== Water-soluble proteins of the rhesus macaque lens nucleus at 4 years of age ==

Lens nuclei were cored from the frozen lenses of young female rhesus macaques from a free-ranging island population. The cores were homogenised in aqueous phosphate buffer, and the proteins that stayed in the supernatant after centrifugation form this water-soluble fraction. The lens nucleus is made of the oldest fibre cells, which have lost their organelles and barely replace their proteins, so these proteins persist for the animal's lifetime.

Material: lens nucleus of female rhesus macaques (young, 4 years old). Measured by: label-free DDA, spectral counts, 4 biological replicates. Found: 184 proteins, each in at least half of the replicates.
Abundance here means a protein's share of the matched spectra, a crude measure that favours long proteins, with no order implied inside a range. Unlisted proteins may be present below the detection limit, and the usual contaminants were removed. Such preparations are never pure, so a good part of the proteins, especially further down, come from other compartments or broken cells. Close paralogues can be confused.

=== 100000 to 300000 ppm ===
• Alpha-crystallin A chain (CRYAA) [P02488]
• Crystallin beta B1 (CRYBB1) [F7F0F8]

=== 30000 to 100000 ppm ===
• Betaine--homocysteine S-methyltransferase 2 (BHMT2) [F6YK88]
• Alpha-crystallin B chain (CRYAB) [F7H3G0]
• Crystallin beta A1 (CRYBA1) [F6T4W0]
• Crystallin beta A4 (CRYBA4) [F7F0G3]
• Crystallin beta B2 (CRYBB2) [F7FCM9]
• Gamma-crystallin C (CRYGC) [A3RLD8]
• Crystallin gamma D (CRYGD) [F6PWY4]
• Crystallin gamma S (CRYGS) [F6WSD9]

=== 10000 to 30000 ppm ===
• Aldehyde dehydrogenase 1 family member A1 (ALDH1A1) [A0A5F7ZL92]
• Crystallin beta B3 (CRYBB3) [F7FCN3]
• Crystallin gamma B (CRYGB) [A0A5S7X113]
• Glyceraldehyde-3-phosphate dehydrogenase (GAPDH) [I2CWU4]
• Beta/gamma crystallin 'Greek key' domain-containing protein (LOC711450) [F7AV55]
• Serpin family B member 6 (SERPINB6) [H9H396]

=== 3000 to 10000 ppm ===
• Actin gamma 1 (ACTG1) [F6TII3]
• Filensin (BFSP1) [F6T1N8]
• Beaded filament structural protein 2 (BFSP2) [F7GTI9]
• Crystallin beta A2 (CRYBA2) [A0A5F8A534]
• Crystallin gamma A (CRYGA) [A7KK27]
• phosphopyruvate hydratase (ENO1) [A0A5F7ZL29]
• Fatty acid binding protein 5 (FABP5) [F6YIY5]
• Heat shock protein beta-1 (HSPB1) [F6XTF7]
• protein deglycase (PARK7) [H9FPH1]
• Peroxiredoxin-6 (PRDX6) [F7F6H0]
• Spectrin alpha chain, brain isoform 2 (SPTAN1) [A0A5K1TXE9]
• Spectrin beta chain (SPTBN1) [I0FIZ4]

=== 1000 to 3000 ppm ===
• Pyruvate kinase (A0A1D5R147)
• Adenosylhomocysteinase (AHCY) [H9ES33]
• Fructose-bisphosphate aldolase (ALDOA) [F6SYK0]
• Fructose-bisphosphate aldolase (ALDOC) [F6ULB8]
• Brain abundant membrane attached signal protein 1 (BASP1) [H9ERL9]
• Carbonic anhydrase (CA2) [F6TQ14]
• Rab GDP dissociation inhibitor (GDI2) [H9ELY9]
• Glucose-6-phosphate isomerase (GPI) [A0A1D5Q5F5]
• Glutathione synthetase (GSS) [F7EMC7]
• Glutathione S-transferase P (GSTP1) [Q28514]
• Heat shock protein 90 alpha family class A member 1 (HSP90AA1) [A0A5F8ARZ4]
• Heat shock cognate 71 kDa protein isoform 1 (HSPA8) [F6RLH5]
• Importin 5 (IPO5) [F6Z6R8]
• Karyopherin subunit beta 1 (KPNB1) [F7AQQ3]
• L-lactate dehydrogenase (LDHA) [F6R1N2]
• Lengsin, lens protein with glutamine synthetase domain (LGSN) [A0A1D5R5R6]
• Nucleoside diphosphate kinase (NME2) [F7H6X2]
• Protein-L-isoaspartate O-methyltransferase (PCMT1) [F7GFV8]
• Phosphatidylethanolamine binding protein 1 (PEBP1) [A0A1D5QFC1]
• Phosphoglycerate mutase (PGAM1) [F7GGM3]
• 6-phosphogluconate dehydrogenase, decarboxylating (PGD) [F7GIV7]
• Phosphoglycerate kinase (PGK1) [I0FSL5]
• Phosphoglucomutase 5 (PGM5) [F7HU87]
• Plectin (PLEC) [F7ABN9]
• Peptidyl-prolyl cis-trans isomerase A (PPIA) [P62940]
• Peroxiredoxin-1 (PRDX1) [G7MGP8]
• Superoxide dismutase [Cu-Zn] (SOD1) [Q8HXQ0]
• Sorbitol dehydrogenase (SORD) [F6XVN0]
• Transketolase (TKT) [I0FJ64]
• Tubulin alpha chain (TUBA1C) [A0A1D5R1V1]
• Ubiquitin carboxyl-terminal hydrolase (UCHL1) [A0A1D5RBB0]
• Vimentin (VIM) [G7N1N6]
• 14-3-3 protein zeta/delta (YWHAZ) [F7HBD4]

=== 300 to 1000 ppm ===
• Actin alpha cardiac muscle 1 (ACTC1) [F7F210]
• S-(hydroxymethyl)glutathione dehydrogenase (ADH5) [A0A1D5Q1R6]
• Aldo-keto reductase family 1 member B (AKR1B1) [A0A1D5Q1K7]
• Albumin (ALB) [Q28522]
• Ankyrin 2 (ANK2) [F7H4E8]
• ADP ribosylation factor 1 (ARF1) [A0A5F8ADC5]
• Biliverdin reductase A (BLVRA) [F7H4J1]
• carbonyl reductase (NADPH) (CBR1) [A0A5F7ZD02]
• T-complex protein 1 subunit gamma (CCT3) [G7MDZ6]
• Clathrin heavy chain (CLTC) [F7B8E8]
• Coactosin like F-actin binding protein 1 (COTL1) [F7F1L7]
• Crystallin gamma N (CRYGN) [F7H5C8]
• Catenin alpha 2 (CTNNA2) [F6YFG3]
• Elongation factor 1-alpha (EEF1A1) [F7AW94]
• Elongation factor 2 (EEF2) [A0A1D5QQX5]
• ATP-dependent RNA helicase (EIF4A2) [F7GUR7]
• Protein 4.1 (EPB41) [F6W871]
• Filamin A (FLNA) [F7GCM2]
• protein-ribulosamine 3-kinase (FN3KRP) [A0A5F7Z6W0]
• Rab GDP dissociation inhibitor (GDI1) [A0A1D5Q262]
• Glutathione peroxidase (GPX1) [F7GVP7]
• Glutathione S-transferase (GSTM2) [F6WWX7]
• Pyruvate kinase (LOC710798) [A0A1D5R021]
• Malate dehydrogenase (MDH1) [A0A1D5R251]
• Malic enzyme (ME1) [G7MPT7]
• Macrophage migration inhibitory factor (MIF) [Q6DN04]
• Moesin (MSN) [A0A5F8A0A5]
• N-myc downstream regulated 1 (NDRG1) [F6SHZ8]
• Peroxiredoxin-2 isoform a (PRDX2) [G7NLB5]
• GTP-binding nuclear protein Ran (RAN) [A0A5F8A0Y6]
• Protein S100 (S100A4) [F7GDB8]
• Tumor protein p53 inducible protein 3 (TP53I3) [F7BPI7]
• Triosephosphate isomerase (TPI1) [P15426]
• Tubulin alpha chain (TUBA3D) [F7H8S7]
• Ubiquitin-like domain-containing protein (UBC) [A0A1D5QFJ9]
• Transitional endoplasmic reticulum ATPase (VCP) [A0A5K1V3J7]
• WD repeat domain 1 (WDR1) [A0A1D5QSK0]
• 14-3-3 protein epsilon (YWHAE) [I0FUX3]

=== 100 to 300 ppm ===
• Actinin alpha 1 (ACTN1) [A0A1D5QE04]
• Adenylosuccinate lyase (ADSL) [H9Z5Q5]
• Aldo-keto reductase family 1 member A1 (AKR1A1) [G7MGP9]
• Aldo-keto reductase family 1 member B10 (AKR1B10) [A0A1D5Q9E4]
• Annexin (ANXA5) [A0A1D5Q264]
• Acylamino-acid-releasing enzyme (APEH) [A0A1D5QAM2]
• Rho GDP dissociation inhibitor alpha (ARHGDIA) [A0A5F8AN99]
• ADP ribosylation factor like GTPase 3 (ARL3) [A0A5F7ZHY0]
• ARVCF delta catenin family member (ARVCF) [F7H0U5]
• H(+)-transporting two-sector ATPase (ATP6V1A) [F7HT50]
• Biliverdin reductase B (BLVRB) [G7NLH4]
• Cullin associated and neddylation dissociated 1 (CAND1) [H9EMN0]
• T-complex protein 1 subunit delta (CCT4) [A0A5F7ZBU8]
• Chaperonin containing TCP1 subunit 6A (CCT6A) [H9G1L0]
• T-complex protein 1 subunit theta (CCT8) [A0A5F7Z7P5]
• Cadherin 2 (CDH2) [F6WI86]
• Cofilin-2 (CFL2) [G7MXF7]
• COP9 signalosome complex subunit 6 (COPS6) [F6YPF9]
• Catenin beta-1 (CTNNB1) [F7GNE4]
• NADH-cytochrome b5 reductase (CYB5R2) [F7ARE6]
• CYFIP related Rac1 interactor B (CYRIB) [A0A5F7ZFS9]
• dimethylargininase (DDAH1) [F7GSV4]
• D-dopachrome tautomerase (DDT) [A0A5F8ALG2]
• Dynein cytoplasmic 1 heavy chain 1 (DYNC1H1) [A0A5F7ZPZ3]
• Eukaryotic translation initiation factor 2 subunit 1 (EIF2S1) [F7EFD7]
• ATP-dependent RNA helicase (EIF4A1) [F6ZET3]
• phosphopyruvate hydratase (ENO2) [F6X1V9]
• Erythrocyte membrane protein band 4.1 like 2 (EPB41L2) [F7BWK5]
• 60S ribosomal protein L10P insertion domain-containing protein (F6SB08)
• Thioredoxin (F7FDU7)
• Purine nucleoside phosphorylase (F7H566)
• Uncharacterized protein (FBXO17) [F6XH68]
• Farnesyl pyrophosphate synthase (FDPS) [H9YVT1]
• Filamin C (FLNC) [F7GZ13]
• Glucose-6-phosphate 1-dehydrogenase (G6PD) [F7HRU0]
• Glycerol-3-phosphate dehydrogenase (GPD1) [G7N6Y5]
• Glycogenin 1 (GYG1) [A0A1D5RA91]
• Histidine triad nucleotide-binding protein 1 (HINT1) [F6R248]
• Isocitrate dehydrogenase (IDH1) [F7GN57]
• Inositol-1-monophosphatase (IMPA1) [A0A1D5R7P5]
• Enolase-phosphatase E1 (LOC699388) [A0A1D5RKR7]
• Ribonuclease inhibitor (LOC720791) [F7CA88]
• Monoglyceride lipase (MGLL) [A0A1D5QJF8]
• Myotrophin (MTPN) [F7H568]
• Major vault protein (MVP) [G7NQI2]
• ATP-dependent (S)-NAD(P)H-hydrate dehydratase (NAXD) [A0A1I7Q469]
• Aminopeptidase (NPEPPS) [H9ZFL2]
• Nudix hydrolase 5 (NUDT5) [A0A1D5Q9Q5]
• 4a-hydroxytetrahydrobiopterin dehydratase (PCBD1) [F7F694]
• Profilin (PFN1) [F7H2A5]
• 14 kDa phosphohistidine phosphatase (PHPT1) [H9ER03]
• PITH domain containing 1 (PITHD1) [F7CKL5]
• Pyruvate kinase (PKLR) [A0A5F8ARL1]
• Peptidyl-prolyl cis-trans isomerase D (PPID) [H9EVU2]
• cAMP-dependent protein kinase (PRKACA) [A0A1D5R1I4]
• Proteasome subunit alpha type (PSMA4) [F7G176]
• Proteasome subunit beta (PSMB3) [A0A1D5QJA3]
• Proteasome subunit beta (PSMB4) [F7H4P3]
• Proteasome subunit beta (PSMB5) [G7MX33]
• 26S proteasome non-ATPase regulatory subunit 2 (PSMD2) [F6R1X3]
• Quinoid dihydropteridine reductase (QDPR) [F7DW08]
• RAB11B, member RAS onco family (RAB11B) [A0A5F7Z7J0]
• RAB5B, member RAS onco family (RAB5B) [G7N7A8]
• 2-iminobutanoate/2-iminopropanoate deaminase (RIDA) [A0A5F8ATC3]
• RuvB-like helicase (RUVBL1) [F6VIT7]
• Serpin family B member 1 (SERPINB1) [A0A5F8AVB2]
• Serpin family B member 9 (SERPINB9) [A0A5F8APE3]
• Single-pass membrane protein with coiled-coil domains 3 (SMCO3) [A0A5F7ZM62]
• Transaldolase (TALDO1) [A0A5F8AA30]
• Tubulin alpha chain (TUBA4A) [F7B0U6]
• Tubulin beta chain (TUBB) [P69895]
• Tubulin beta chain (TUBB3) [F6QAX2]
• E1 ubiquitin-activating enzyme (UBA1) [A0A5F8A1T9]
• Ubiquitin conjugating enzyme E2 N (UBE2N) [A0A1D5QUF9]
• Tyrosine 3-monooxygenase/tryptophan 5-monooxygenase activation protein beta (YWHAB) [A0A5F7ZPF0]
• 14-3-3 protein gamma (YWHAG) [F6XLR8]

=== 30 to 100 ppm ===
• Actin beta like 2 (ACTBL2) [A0A5F7ZDE6]
• Actin-related protein 3 (ACTR3) [H9FNE9]
• Heat shock 70 kDa protein 4 (HSPA4) [A0A1D5QUV8]
• Nascent polypeptide associated complex subunit alpha (NACA) [A0A1D5QEZ4]
• N-acetyl-D-glucosamine kinase (NAGK) [F6WHT9]
• Protein phosphatase 2 scaffold subunit Aalpha (PPP2R1A) [F6RRV0]
• Pentatricopeptide repeat domain 1 (PTCD1) [A0A1D5Q3R2]
• Small ribosomal subunit protein uS3 (RPS3) [F7A782]
• Tudor domain-containing protein 7 (TDRD7) [H9EVV9]

Alpha, beta and gamma crystallins fill the top of the list, as expected for lens fibre cytoplasm. Betaine–homocysteine S-methyltransferase 2 ranks high; in this lineage it acts as psi crystallin, a taxon-specific lens crystallin that humans lack. Glycolytic enzymes such as GAPDH, enolase and phosphoglycerate kinase, and glutathione-related enzymes, also appear among the remaining cytosolic proteins.